# Mus musculus Ndufv3, NADH dehydrogenase [ubiquinone] flavoprotein 3, mitochondrial (entries 1 to 155 of 310)

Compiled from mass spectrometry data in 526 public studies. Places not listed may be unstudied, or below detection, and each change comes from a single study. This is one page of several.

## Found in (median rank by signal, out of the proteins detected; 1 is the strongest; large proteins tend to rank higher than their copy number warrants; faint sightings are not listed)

• orthotopic ovarian tumor  rank 100 of 930 (1 study)
• right ventricle  rank 310 of 4900 (3 studies, 220 to 650)
• kidney tubules  rank 360 of 6100 (2 studies, 310 to 410)
• Th17 cells  rank 390 of 6000 (1 study)
• left ventricle  rank 350 of 4800 (5 studies, 210 to 1200)
• muscle-tendon junction  rank 320 of 3400 (1 study)
• brown adipose tissue  rank 510 of 4600 (9 studies, middle half 460 to 740)
• tendon  rank 450 of 3600 (1 study)
• corpus callosum  rank 520 of 4500 (1 study)
• skeletal muscle  rank 500 of 3600 (11 studies, middle half 380 to 1100)
• hepatocytes  rank 750 of 6600 (3 studies, 52 to 1100)
• quadriceps muscle  rank 520 of 3100 (3 studies, 370 to 550)
• heart  rank 550 of 3400 (35 studies, middle half 250 to 930)
• gastrocnemius muscle  rank 540 of 3100 (6 studies, 250 to 820)
• intestinal epithelial cells  rank 840 of 7300 (1 study)
• adipose tissue  rank 860 of 6500 (1 study)
• soleus muscle  rank 700 of 4200 (7 studies, 93 to 2700)
• cardiomyocytes  rank 450 of 1600 (4 studies, 230 to 910)
• tibialis anterior muscle  rank 510 of 1900 (4 studies, 310 to 1700)
• diaphragm  rank 910 of 6100 (1 study)
• extensor digitorum longus muscle  rank 680 of 3400 (2 studies, 510 to 850)
• cultured hippocampal neurons  rank 790 of 4400 (1 study)
• hypothalamus  rank 850 of 5000 (8 studies, middle half 640 to 1100)
• type II pneumocytes  rank 490 of 1600 (1 study)
• heart left ventricle  rank 660 of 2900 (7 studies, 160 to 3000)
• astrocytes  rank 990 of 6200 (1 study)
• olfactory bulb  rank 780 of 3600 (1 study)
• skeletal muscle fibers  rank 500 of 1500 (3 studies, 160 to 560)
• retina  rank 900 of 4400 (7 studies, 730 to 3200)
• mesangial cells  rank 820 of 3500 (1 study)
• glomerular endothelial cells  rank 880 of 4000 (1 study)
• liver-recruited macrophages  rank 980 of 4600 (1 study)
• hepatoma cells  rank 1400 of 8600 (1 study)
• colon absorptive progenitor cells  rank 600 of 1600 (1 study)
• gonadal adipose tissue  rank 1200 of 6400 (1 study)
• submandibular gland  rank 930 of 3900 (1 study)
• colon enterocytes  rank 580 of 1500 (1 study)
• kidney  rank 1100 of 5200 (22 studies, middle half 790 to 1600)
• striatum  rank 1000 of 4600 (8 studies, middle half 800 to 1500)
• KP-1 cells  rank 940 of 3600 (1 study)
• spinal cord  rank 930 of 3500 (3 studies, 880 to 2400)
• small intestine  rank 1200 of 6000 (2 studies, 1100 to 1300)
• large intestine  rank 1400 of 7300 (1 study)
• thoracic aorta  rank 1400 of 7900 (1 study)
• brain endothelial cells  rank 1100 of 4300 (5 studies, 810 to 1600)
• colon crypt stem cells  rank 650 of 1600 (1 study)
• forebrain  rank 1400 of 7600 (1 study)
• left atrium  rank 1200 of 5500 (1 study)
• stomach  rank 1400 of 7700 (3 studies, 1200 to 1600)
• muscle  rank 970 of 3500 (2 studies, 390 to 1600)
• aorta  rank 1000 of 4000 (4 studies, 440 to 1800)
• skin fibroblasts  rank 1200 of 5400 (1 study)
• cerebral cortex  rank 1300 of 5600 (12 studies, middle half 750 to 1800)
• primary hepatocytes  rank 1200 of 4900 (2 studies, 160 to 2300)
• Purkinje cells  rank 890 of 2600 (1 study)
• colon tuft cells  rank 500 of 830 (1 study)
• heart infarct border zone  rank 940 of 2900 (1 study)
• motor cortex  rank 800 of 2100 (1 study)
• brain  rank 1300 of 5400 (34 studies, middle half 840 to 1800)
• sublingual gland  rank 1100 of 3900 (1 study)
• colon  rank 1600 of 7500 (5 studies, 940 to 3900)
• right atrium  rank 1300 of 5500 (1 study)
• colon epithelium (Mus musculus with Citrobacter rodentium)  rank 1400 of 6300 (1 study)
• lung fibroblasts  rank 1500 of 7100 (1 study)
• glomerulus  rank 1200 of 4100 (4 studies, 780 to 1800)
• cardiac outflow tract  rank 1500 of 6200 (1 study)
• bone marrow inflammatory monocytes  rank 1500 of 6700 (1 study)
• pancreatic cancer cells  rank 1600 of 7100 (1 study)
• intestine  rank 1600 of 7600 (3 studies, 390 to 1700)
• hippocampus  rank 1300 of 4300 (32 studies, middle half 800 to 1800)
• flexor digitorum brevis muscle  rank 800 of 1700 (1 study)
• thalamus  rank 1900 of 8800 (1 study)
• liver  rank 1500 of 5100 (73 studies, middle half 970 to 2000)
• gonadal white adipocytes  rank 1800 of 7600 (1 study)
• pancreatic islets  rank 1800 of 7200 (4 studies, 920 to 2700)
• cecum  rank 1400 of 4200 (1 study)
• KPK cells  rank 1300 of 3700 (1 study)
• cerebellum  rank 1300 of 3600 (9 studies, middle half 810 to 1500)
• liver endothelial cells  rank 1400 of 4100 (1 study)
• mast cells  rank 1800 of 6600 (1 study)
• colon secretory progenitor cells  rank 760 of 1100 (1 study)
• embryonic cerebral cortex  rank 1800 of 6200 (2 studies, 1500 to 2200)
• AML cells  rank 1800 of 5600 (1 study)
• pelvis  rank 1800 of 6100 (1 study)
• liver sinusoidal endothelial cells  rank 1900 of 6500 (1 study)
• hematopoietic progenitor cells  rank 1900 of 6600 (1 study)
• nucleus accumbens  rank 970 of 1700 (2 studies, 660 to 1300)
• cortical neurons  rank 1800 of 5800 (4 studies, 930 to 2900)
• iKras PDAC cells  rank 1700 of 5100 (1 study)
• lung  rank 1900 of 6300 (13 studies, middle half 1700 to 2900)
• femur  rank 1900 of 6200 (1 study)
• Th2 cells  rank 2100 of 7100 (1 study)
• cortico-hippocampal neurons  rank 1500 of 4000 (1 study)
• kidney cortex  rank 1000 of 1800 (1 study)
• colon epithelial cells  rank 2100 of 6800 (3 studies, 540 to 2500)
• circle of Willis  rank 1600 of 4000 (1 study)
• glomeruli  rank 2500 of 9700 (1 study)
• osteoclasts  rank 1500 of 3400 (1 study)
• spleen T cells  rank 1500 of 3300 (1 study)
• C2C12 myotubes  rank 1900 of 5400 (2 studies, 1300 to 2500)
• forearm bone  rank 2100 of 6400 (1 study)
• pancreas  rank 2200 of 7000 (3 studies, 210 to 3300)
• ventral tegmental area  rank 1500 of 3200 (1 study)
• kidney medullary cells  rank 1700 of 4200 (1 study)
• dorsal root ganglion  rank 2300 of 7900 (3 studies, 2100 to 2500)
• frontal cortex  rank 1400 of 2800 (2 studies, 180 to 2600)
• CD4+ T cells  rank 2200 of 6600 (6 studies, 1400 to 3400)
• cortical astrocytes  rank 2200 of 6500 (1 study)
• EpH4 cells  rank 1100 of 1800 (1 study)
• kidney glomerulus  rank 2500 of 8800 (1 study)
• jejunum  rank 2200 of 6700 (2 studies, 2000 to 2500)
• mIMCD-3 cells  rank 1900 of 4700 (1 study)
• NSC-34 cells  rank 2200 of 6300 (1 study)
• epididymal white adipose tissue  rank 2100 of 5500 (4 studies, 1000 to 2900)
• lung tumor-derived cells  rank 1200 of 1800 (1 study)
• intestinal organoids  rank 1900 of 4400 (2 studies, 1800 to 2000)
• round spermatids  rank 2300 of 6100 (2 studies, 2200 to 2300)
• prefrontal cortex  rank 2200 of 5600 (4 studies, 1200 to 4100)
• proximal colon  rank 2300 of 5900 (1 study)
• lineage-negative bone marrow cells  rank 1900 of 4000 (1 study)
• abscess interface (Mus musculus with Staphylococcus aureus)  rank 1400 of 2200 (1 study)
• blood progenitor cells  rank 2800 of 8300 (1 study)
• gastric epithelial cells  rank 2100 of 4400 (1 study)
• Hoxb8-derived macrophages  rank 2200 of 5100 (2 studies, 2100 to 2400)
• Hoxb8-FL cells  rank 1600 of 2600 (1 study)
• preosteoclasts  rank 2300 of 5600 (1 study)
• cardiac endothelial cells  rank 1500 of 2100 (1 study)
• MIN6 cells  rank 2400 of 5600 (2 studies, 1300 to 3400)
• cortex  rank 2100 of 4200 (3 studies, 750 to 2100)
• muscle stem cells  rank 2400 of 5900 (2 studies, 1100 to 3800)
• subcutaneous white adipose tissue  rank 2500 of 6100 (3 studies, 1300 to 3400)
• distal colon  rank 2500 of 6000 (1 study)
• N9 microglia  rank 2600 of 6300 (1 study)
• bone marrow  rank 1700 of 2600 (3 studies, 1200 to 2700)
• embryonic fibroblasts  rank 2600 of 6400 (11 studies, middle half 2400 to 3000)
• mixed forebrain culture  rank 1900 of 3300 (1 study)
• Ba/F3 cells  rank 2400 of 5300 (2 studies, 1600 to 3100)
• bone marrow neutrophils  rank 1900 of 3400 (1 study)
• Paneth cells (Mus musculus with Salmonella enterica)  rank 2200 of 4600 (1 study)
• primary myoblasts  rank 2400 of 5000 (2 studies, 1900 to 2800)
• sperm  rank 2300 of 4600 (2 studies, 2200 to 2300)
• subcutaneous adipose tissue  rank 3100 of 8700 (1 study)
• spleen  rank 3100 of 8200 (6 studies, 1500 to 6200)
• hippocampal CA pyramidal cell layer  rank 2100 of 3800 (1 study)
• CD8+ T cells  rank 2800 of 6700 (8 studies, middle half 2100 to 3500)
• BMA3.1A7 cells  rank 2600 of 5500 (1 study)
• cortical cultures (Mus musculus with Human alphaherpesvirus 1)  rank 2200 of 4100 (1 study)
• T cells  rank 2800 of 6100 (3 studies, 2000 to 3000)
• oocytes and preimplantation embryos  rank 1800 of 2600 (1 study)
• cortical GFP-negative cells  rank 2200 of 3900 (2 studies, 2200 to 2300)
• visceral adipose tissue  rank 3400 of 8700 (1 study)
• immortalized bone marrow-derived macrophages  rank 2600 of 4900 (2 studies, 1700 to 3500)
• spermatogonia  rank 2800 of 5900 (2 studies, 2600 to 3000)
• neural retina  rank 2700 of 5300 (1 study)
• lung neutrophils  rank 2300 of 4000 (2 studies, 2300 to 2400)